== Trypanosoma cruzi PZFP1, Poly-zinc finger protein 1 [O77233] ==

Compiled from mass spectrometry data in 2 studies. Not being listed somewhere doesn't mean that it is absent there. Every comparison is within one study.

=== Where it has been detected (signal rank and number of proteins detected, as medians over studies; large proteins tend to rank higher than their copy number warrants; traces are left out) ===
- cultured cells	rank 150 of 1900 (1 study)
- cultured cells	rank 200 of 1900 (1 study)

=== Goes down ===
- Trypanosoma cruzi Sylvio X10 metacyclic trypomastigotes purified from culture vs Trypanosoma cruzi Sylvio X10 epimastigotes from axenic culture | metacyclic trypomastigotes vs epimastigotes | 2.9-fold (n=4)